Caenorhabditis elegans yrs-2 – Tyrosine--tRNA ligase

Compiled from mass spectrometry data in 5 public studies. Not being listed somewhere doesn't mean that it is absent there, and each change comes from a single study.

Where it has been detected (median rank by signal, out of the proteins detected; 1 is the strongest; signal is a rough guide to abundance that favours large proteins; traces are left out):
whole organism; no. 850 of 4500 (2 studies, 730 to 970)
embryo; no. 740 of 1900 (1 study)
L4 larva; no. 940 of 1700 (1 study)

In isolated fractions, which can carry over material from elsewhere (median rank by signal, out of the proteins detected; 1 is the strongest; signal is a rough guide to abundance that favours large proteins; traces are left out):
whole animal, insoluble fraction; no. 710 of 3900 (1 study)
whole animal, polysomes; no. 830 of 2900 (1 study)